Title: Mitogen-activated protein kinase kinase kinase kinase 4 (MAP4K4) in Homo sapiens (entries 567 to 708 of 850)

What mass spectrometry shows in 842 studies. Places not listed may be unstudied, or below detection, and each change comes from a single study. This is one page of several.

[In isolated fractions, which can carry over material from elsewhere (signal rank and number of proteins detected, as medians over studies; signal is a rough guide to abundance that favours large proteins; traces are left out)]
fibroblasts, nucleus (Homo sapiens with Murine respirovirus) | #2000 of 6600 (1 study)

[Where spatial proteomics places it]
plasma membrane (UniProt gives cytoplasm) | THP-1 cells

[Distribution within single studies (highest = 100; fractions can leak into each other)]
thyroid cancer cells 100, pleura cancer cell lines 88, soft tissue cancer cell lines 70, central nervous system cancer cell lines 65, down to biliary tract cancer cell lines 36
HCC1937 cells 100, HCC1569 cells 98, HCC1187 cells 98, BT-549 cells 75, down to SK-BR-3 cells 29
MDA-MB-157 cells 100, SUM149PT cells 94, BT-20 cells 85, HCC38 cells 83, down to T47D cells 34
cortical neurons 100, neural progenitor cells 38, induced pluripotent stem cells 36
hepatic stellate cells 100, liver sinusoidal endothelial cells 99, Kupffer cells 11, hepatocytes 4
induced pluripotent stem cells 100, RKO cells 44, HT-29 cells 23
SUP-B15 cells cell surface 100, TOM-1 cells cell surface 38, REH cells cell surface 37, SEM cells cell surface 31, down to BV-173 cells cell surface 10
HEL92.1.7 cells 100, SD-1 cells 90, SET-2 cells 86, KG-1a cells 77, down to ML-2 cells 17
RPMI-7951 cells 100, SK-MEL-3 cells 88, SK-MEL-1 cells 74, G-361 cells 53, down to SH-4 cells 49
COR-L24 cells 100, TT cells 87, SU.86.86 cells 76, KYSE-270 cells 23
fractions of trophectoderm stem cells: extracellular vesicles 100, nanovesicles 9, whole 7
Jurkat cells 100, CAL-33 cells 39, SK-N-AS cells 38, HEK293T cells 35
HuH-6 cells 100, Hep3B cells 35, HepG2 cells 32, Huh7 cells 27, down to HLE cells 7
Jurkat cells 100, LPS141 cells 77, SK-MEL-147 cells 76, A431 cells 69, down to MCF7 cells 21
HPAC cells 100, AsPC-1 cells 82, Panc 10.05 cells 36, MIA PaCa-2 cells 31, down to SW1990 cells 20
Huh-6 cells 100, Hep3B cells 35, HepG2 cells 32, Huh7 cells 27, down to HLE cells 7
astrocytes membranes 100, GIN8 cells membranes 98, GIN28 cells membranes 63, GIN31 cells membranes 43
fractions of MDA-MB-231 cells: small extracellular vesicles 100, motile vesicles 40, large extracellular vesicles 33, blebbisomes 31

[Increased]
human 1BR3-hTERT immortalized fibroblasts; 6 Gy irradiation (48 h) vs untreated, in PBRM1 knockout cells: 1.4× (n=2)
human 22Rv1 prostate cancer cells vs human RWPE-1 benign prostate epithelial cells; 22Rv1 prostate cancer cells vs benign RWPE-1 cells, both in MEM: 1.5× (n=3)
human BT474 breast cancer cells; 20 µM E2 vs untreated: 2× (n=4)
brain microvessels isolated from post-mortem human cortex; development group (neonates and infants) vs children and adults: 1.6× (n=10)
human cerebral organoids derived from stem cells; day 70 vs day 0 of differentiation: 1.3× (n=4)
cortical neurons differentiated from human induced pluripotent stem cells vs neural progenitor cells differentiated from human induced pluripotent stem cells; neurons vs neural progenitor cells: 2.1× (n=6)
10-week cortical organoids differentiated from human induced pluripotent stem cells vs human induced pluripotent stem cells (UCLiOO017-A-1 line); cortical organoids (IDMA medium) vs undifferentiated iPSCs: 1.7× (n=3)
human neural stem cells differentiated in culture for 14 days vs human neural stem cells in culture; 14 days of differentiation (PBS) vs undifferentiated: 1.8× (n=3)
CD34-positive hematopoietic stem cells from mobilized peripheral blood of healthy donors, expanded in vitro; 14 days on 3D PDMS scaffolds vs day 0: 1.9× (n=4)
hepatic progenitor cells (day 9 of differentiation) derived from human embryonic stem cells; HNF4A DNA-binding domain deletion vs wild type, at day 9: 1.5× (n=4)
human hiPSC-derived Ngn2-induced neurons vs human hiPSCs; Ngn2-induced neurons (18 days) vs hiPSCs: 1.9× (n=2)
H9 human embryonic stem cells differentiating into induced neurons by NGN2 induction; day 4 vs day 0 of neuronal differentiation: 1.3× (n=2)
H9 human embryonic stem cells differentiating into induced neurons by NGN2 induction; day 6 vs day 0 of neuronal differentiation: 1.4× (n=2)
H9 human embryonic stem cells differentiating into induced neurons by NGN2 induction; day 8 vs day 0 of neuronal differentiation: 1.7× (n=2)
H9 human embryonic stem cells differentiating into induced neurons by NGN2 induction; day 10 vs day 0 of neuronal differentiation: 2× (n=2)
H9 human embryonic stem cells differentiating into induced neurons by NGN2 induction; day 12 vs day 0 of neuronal differentiation: 2× (n=2)
human iPSC-derived NGN2-induced glial-free excitatory neurons (igNeurons) differentiated from iPSCs; 9 days of differentiation vs undifferentiated iPSCs: 2.4× (n=3)
human iPSC-derived cells carrying doxycycline-inducible NGN2, cultured feeder-free; day 7 of neuronal induction vs undifferentiated iPSCs: 3.5× (n=3)
human iPSC-derived cells carrying doxycycline-inducible NGN2, cultured feeder-free; day 14 of neuronal induction vs undifferentiated iPSCs: 3.2× (n=3)
human iPSC-derived endothelial cells vs human induced pluripotent stem cells; iPSC-derived endothelial cells (day 21) vs undifferentiated iPSCs: 2.1× (n=3)
human KOLF2.1J iPSCs differentiated into neurons in culture; day 7 of neuronal differentiation vs undifferentiated iPSCs: 1.8× (n=5)
human KOLF2.1J iPSCs differentiated into neurons in culture; day 10 of neuronal differentiation vs undifferentiated iPSCs: 2× (n=5)
human KOLF2.1J iPSCs differentiated into neurons in culture; day 14 of neuronal differentiation vs undifferentiated iPSCs: 2.2× (n=5)
human KOLF2.1J iPSCs differentiated into neurons in culture; day 21 of neuronal differentiation vs undifferentiated iPSCs: 2.3× (n=5)
human KOLF2.1J iPSCs differentiated into neurons in culture; day 28 of neuronal differentiation vs undifferentiated iPSCs: 2.3× (n=5)
human NGN3-inducible iPSC-derived neurons (NGN3m line) differentiated in culture; day 5 vs day 0 of doxycycline-induced NGN3 differentiation: 1.8× (n=3)
human NGN3-inducible iPSC-derived neurons (NGN3m line) differentiated in culture; day 5 vs day 3 of doxycycline-induced NGN3 differentiation: 1.7× (n=3)
human K029A melanoma cells; chronic BRAF-inhibitor resistant vs parental, both DMSO-treated: 1.4× (n=3)
liver tissue from patients with hepatocellular carcinoma; hepatocellular carcinoma tumor vs adjacent non-tumor tissue: 2.1× (n=124)
human LUHMES cells differentiated towards neurons in culture; day 15 of differentiation vs day 0, wild type: 2.8× (n=3)
human MCF10A cells; TGF-β1 (10 days) vs untreated: 1.4× (n=2)
in vitro polarized macrophages derived from blood monocytes of healthy donors; M1 polarization (LPS + IFN-gamma) vs M2 polarization (IL-4 + IL-13): 2× (n=3)
formalin-fixed paraffin-embedded pancreas tissue from people; pancreatoblastoma vs acinar cell carcinoma: 2× (n=10)
human PC3 prostate cancer cells vs human RWPE-1 benign prostate epithelial cells; PC3 prostate cancer cells vs benign RWPE-1 cells, both in MEM: 3.6× (n=3)
human ReNcell neural stem cells differentiated into neurons; day 8 vs day 0 of neuronal induction, 3D culture: 1.4× (n=2)
human ReNcell neural stem cells differentiated into neurons; day 18 vs day 0 of neuronal induction, 3D culture: 1.6× (n=2)
human SH-SY5Y neuroblastoma cells; differentiated vs undifferentiated, wild type: 1.9× (n=3)
human SH-SY5Y neuroblastoma cells; FT671 vs DMSO, undifferentiated: 1.5× (n=3)
human SUM159 breast cancer cells; MZ1-resistant vs parental: 1.6× (n=4)
human U1 promonocytic cells latently infected with HIV-1; prostratin vs untreated: 1.4× (n=3)

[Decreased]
human A375 melanoma cells; CR-1-31-B (10 nM, 36 h) vs DMSO: 1.6× (n=4)
human A431 epidermoid carcinoma cells; gefitinib (48 h) vs untreated, both with control siRNA: 1.4× (n=3)
human ASC/TERT1 adipose-derived mesenchymal stem cells carrying an empty vector; osteogenic induction for 14 days vs growth medium (day 0), mock control cells: 1.6× (n=3)
primary B cells isolated from human peripheral blood and cultured; EBV infection (14 days) vs uninfected: 2.3× (n=3)
primary B cells isolated from human peripheral blood and cultured; EBV infection (28 days) vs uninfected: 4.7× (n=3)
normal human dermal fibroblasts cultured in vitro; conversion into adipocyte-like cells vs non-converted fibroblasts: 1.9× (n=6)
embryoid bodies differentiated from human H9 embryonic stem cells vs human H9 embryonic stem cells; embryoid body differentiation vs undifferentiated stem cells: 1.4× (n=3)
embryoid bodies differentiated from human HS980 embryonic stem cells vs human HS980 embryonic stem cells; embryoid body differentiation vs undifferentiated stem cells: 1.4× (n=3)
human HCT116 colorectal cancer cells; BRG1 knockout after 8 months vs early time point: 1.4× (n=2)
AIFM1 complex size-exclusion fractions (100-200 kDa) of lysates from human HEK293T cells; AIFM1 knockout vs wild type: 1.5× (n=4)
human Hep3B hepatoma cells with endogenous PNPLA3 (HiBiT-tagged); PNPLA3-I148M vs wild-type PNPLA3: 1.5× (n=8)
human Hep3B hepatoma cells with endogenous PNPLA3 (HiBiT-tagged); PNPLA3-I148M vs wild-type PNPLA3, both treated with oleic acid for 16 h: 1.4× (n=8)
human HL-60 acute myeloid leukemia cells; venetoclax-azacitidine resistant subline vs parental: 2.3× (n=4)
human HMC3 microglial cells; Torin2 (24 h) vs DMSO: 1.5× (n=3)
proliferative early-passage human IMR90 lung fibroblasts; DMAG-17 (3 days) vs untreated: 2.6× (n=3)
human induced pluripotent stem cells 201B7 vs human dermal fibroblasts HDF1388 in culture; iPSC 201B7 vs parental dermal fibroblasts: 2.5× (n=3)
decellularized extracellular matrix deposited by iPSC-derived cardiac fibroblasts; pro-fibrotic conditions (no bFGF, higher seeding density) vs control (bFGF): 2.2× (n=3)
human Ff-I01 iPSCs differentiated into hepatocyte-like cells in 2D culture; day 4 of differentiation vs day 0 iPSCs: 1.5× (n=2)
human Ff-I01 iPSCs differentiated into hepatocyte-like cells in 2D culture; day 7 of differentiation vs day 0 iPSCs: 1.6× (n=3)
human Ff-I01 iPSCs differentiated into hepatocyte-like cells in 2D culture; day 11 of differentiation vs day 0 iPSCs: 1.7× (n=3)
human Ff-I01 iPSCs differentiated into hepatocyte-like cells in 2D culture; day 17 of differentiation vs day 0 iPSCs: 1.9× (n=2)
human Ff-I01 iPSCs differentiated into hepatocyte-like cells in 2D culture; day 21 of differentiation vs day 0 iPSCs: 1.6× (n=3)
human jejunal enteroids derived from adult stem cells; apical-out suspension culture vs Matrigel culture, both in differentiation medium for 6 days: 3.2× (n=4)
lysosomes isolated by Lyso-IP from human K562 CRISPRi cells (total lysosomal extract); ATP6V1E1 knockdown vs non-targeting control: 1.8× (n=3)
human K562 chronic myeloid leukemia cells and their imatinib-resistant derivative ImR; imatinib-resistant ImR vs parental K562, both drug-free: 1.5× (n=4)
immortalized human KM155C25 skeletal muscle satellite cells; differentiation day 3 (72 h) vs proliferating myoblasts (day -1): 1.4× (n=3)
immortalized human KM155C25 skeletal muscle satellite cells; differentiation day 4 (96 h) vs proliferating myoblasts (day -1): 1.4× (n=3)
human LNCaP cells grown in charcoal-stripped serum medium; 10 nM R1881 vs ethanol vehicle: 1.9× (n=3)
human MCF7 breast cancer cells; long-term estrogen-deprived (LTED) vs parental, both serum-starved and unstimulated: 3.3× (n=3)
human MCF7 breast cancer cells; long-term estrogen deprivation vs parental regular medium: 1.9× (n=3)
extracellular vesicles secreted by human MOLM-14 acute myeloid leukemia cells; 100 nM crenolanib vs DMSO control: 1.8× (n=3)
extracellular vesicles secreted by human MOLM-14 acute myeloid leukemia cells; 10 nM crenolanib plus 50 nM HPI-1 vs DMSO control: 1.6× (n=3)
pancreatic cells differentiated in vitro from human embryonic stem cell line HUES8; day 59 duct-like organoids vs day 13 pancreatic progenitors: 1.4× (n=3)
human PaTu-8902 pancreatic cancer cells; 5 uM brequinar (7 days) vs DMSO: 1.7× (n=3)
human PC-3 prostate cancer cells; long-term zinc treatment vs untreated: 3× (n=3)
in vitro differentiated human SGBS adipocytes; 10 µM TBBPS vs DMSO (8 days): 1.5× (n=4)
tissue-engineered human veins; reconditioning with whole blood vs decellularized: 1.9× (n=15)
human VL-17A cells (HepG2 derivative overexpressing alcohol dehydrogenase and CYP2E1); 100 mM ethanol for 48 h vs untreated: 1.7× (n=5)
human WaGa Merkel cell carcinoma cells; TA shRNA knockdown vs no knockdown, both with doxycycline for 9 days: 1.7× (n=3)

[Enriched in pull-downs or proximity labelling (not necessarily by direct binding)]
streptavidin pull-downs from human 16HBE bronchial epithelial cells; CAR-BirA BioID vs control construct: 130× (n=4)
PhastID proximity-labeling streptavidin pull-downs from human A549 cells; wild-type KRAS PhastID pull-down vs no-bait control: 30× (n=3)
PhastID proximity-labeling streptavidin pull-downs from human A549 cells; KRAS G12C PhastID pull-down vs no-bait control: 21× (n=3)
PhastID proximity-labeling streptavidin pull-downs from human A549 cells; KRAS G12D PhastID pull-down vs no-bait control: 19× (n=3)
PhastID proximity-labeling streptavidin pull-downs from human A549 cells; KRAS G12V PhastID pull-down vs no-bait control: 9.5× (n=3)
streptavidin pull-downs of biotinylated proteins from CD9-knockout human A549 lung epithelial cells; CD9-TurboID vs cytosolic TurboID, 240 min biotin: 19× (n=3)
streptavidin pull-downs of biotinylated proteins from human DAOY medulloblastoma cells stably expressing BioID2; BioID2-MAP4K4 (N-terminal fusion) pull-down vs BioID2 alone: 36× (n=2)
anti-RING1B pull-downs from human fibroblasts vs anti-IgG pull-downs from human fibroblasts; RING1B pull-down vs IgG control, cycling cells: quantified only in Cycling RING1B (n=3)
streptavidin pull-downs from human HCT116 cells; ZC3H4-TurboID pull-down vs wild-type control pull-down: 13× (n=5)
BirA*-FLAG bait BioID streptavidin pull-downs from human Flp-In T-REx 293 cells; Kir2.1 wild-type BioID vs transmembrane control BioID: 8.2× (n=3)
Strep-tag pull-downs from human HEK293 cells; One-STrEP-LGP2 pull-down vs One-STrEP-Cherry pull-down: quantified only in LGP2 bait (n=3)
streptavidin pull-downs from human Flp-In T-REx HEK293 cells expressing BirA* fusion proteins, treated with tetracycline and biotin; EPHB6-BirA*-FLAG pull-down vs YFP-BirA*-FLAG control: 13× (n=3)
pull-downs with recombinant AMP-Rlig1 from lysates of human HEK293 Rlig1-knockout cells vs pull-downs with beads alone from lysates of human HEK293 Rlig1-knockout cells; AMP-Rlig1 pull-down vs bead control, menadione-treated cells: 3.7× (n=3)
streptavidin pull-downs of biotinylated proteins from human Flp-In T-REx 293 cells expressing TurboID fusions; TurboID-TMEM192 vs cytosolic TurboID-NES, both after starvation and replenishment: 2.9× (n=3)
streptavidin pull-downs of biotinylated proteins from human HEK-293T cells expressing BioID2; MAP4K4-BioID2 (C-terminal fusion) pull-down vs BioID2 alone: 32× (n=3)
streptavidin pull-downs of biotinylated proteins from human HEK-293T cells expressing BioID2; BioID2-MAP4K4 (N-terminal fusion) pull-down vs BioID2 alone: 32× (n=3)
streptavidin pull-downs from human HEK293T cells; miniTurbo-CSNK1G1 (30 min biotin) vs miniTurbo-V5 alone (60 min biotin): quantified only in CK1γ1 bait (n=3)
XO44 probe pull-downs from human HEK293T cells; XO44 probe pull-down vs no-probe control: quantified only in Probe only (n=2)
XO44 kinase-probe pull-downs from human HEK293T cells; XO44 probe vs no probe: 55× (n=2)
Strep-Tactin pull-downs from human HEK293T cells; AKAP2 pull-down vs empty vector pull-down: quantified only in AKAP2 bait (n=3)
anti-FLAG pull-downs from human HEK293T cells; NUDT5-3xFlag pull-down vs untagged control pull-down: 2.4× (n=3, technical repeats)
streptavidin pull-downs from human HLF hepatocellular carcinoma cells expressing doxycycline-induced BirA-tagged proteins; BirA-alpha-catenin pull-down vs BirA empty vector: 5.1× (n=3)
streptavidin pull-downs with biotinylated monobodies from human K562 cell lysate; AS25 monobody pull-down vs HA4 Y87A control monobody pull-down: 3.4× (n=3)
streptavidin pull-downs of biotinylated proteins from human MRC-5/hTERT lung fibroblasts expressing TurboID fusions; TYK2-TurboID vs TurboID-GFP-NES, no IFN-α2: 2.1× (n=3)
streptavidin pull-downs of biotinylated proteins from human MRC-5/hTERT lung fibroblasts expressing TurboID fusions; TYK2-TurboID vs TurboID-GFP-NES, both with IFN-α2 for 20 min: 2.5× (n=3)
XO44 probe pull-downs from human MV4-11 cells; XO44 probe vs no-probe vehicle: quantified only in Probe only (n=2)
XO44 probe pull-downs from human MV4-11 cells; XO44 probe vs no probe: quantified only in Probe only (n=2)
XO44 probe pull-downs from human MV4-11 cells; 1 µM XO44 probe vs no probe (DMSO only): quantified only in Probe only (n=2)
RNA pull-downs from differentiated primary human skeletal muscle myotubes; TMEM9B-AS1 RNA pull-down vs negative control RNA pull-down: 16× (n=3)
anti-FLAG pull-downs from human SW620 colon cancer cells; Flag-Tet2CD pull-down vs empty vector pull-down: quantified only in SW620 Tet2CD (n=3, technical repeats)
nucleic acid affinity pull-downs from lysates of human THP-1 cells; poly(I:C) vs poly(C): quantified only in poly(I:C) (n=4)
streptavidin pull-downs from human U87MG glioma cells; surface-biotinylated capture vs control capture, normoxia: 6.7× (n=3)
streptavidin pull-downs from human U87MG glioma cells; surface-biotinylated capture vs control capture, hypoxia: 8.1× (n=3)
streptavidin pull-downs from human U87MG glioma cells; endocytosed biotinylated capture vs control capture, normoxia: 3.9× (n=3)
streptavidin pull-downs from human U87MG glioma cells; endocytosed biotinylated capture vs control capture, hypoxia: 4.8× (n=3)

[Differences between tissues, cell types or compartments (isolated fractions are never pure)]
Homo sapiens; primary adipocytes vs stromal vascular fraction: 1.7× lower (n=7)
Homo sapiens cardiac progenitor cells extracellular vesicles; P1 subpopulation vs unfractionated bulk sEVs: 2.2× higher (n=4)
Homo sapiens cardiac progenitor cells extracellular vesicles; P2 subpopulation vs unfractionated bulk sEVs: 2.3× higher (n=4)
Homo sapiens cardiac progenitor cells extracellular vesicles; P3 subpopulation vs unfractionated bulk sEVs: 2.8× lower (n=4)
small extracellular vesicles from human cardiac progenitor cell cultures, SEC-separated; P3 vs P2 subpopulation: 7.1× lower (n=4)
microdissected layers of human developing neocortex; cortical plate vs ventricular zone: 2.4× higher (n=4, technical repeats)
Homo sapiens; immortalized HCMEC/D3 cells vs primary HBMVEC: 2.1× lower (n=3)
Homo sapiens; HCT116 vs HCT15 cells, both with BSA vehicle: 1.6× higher (n=6)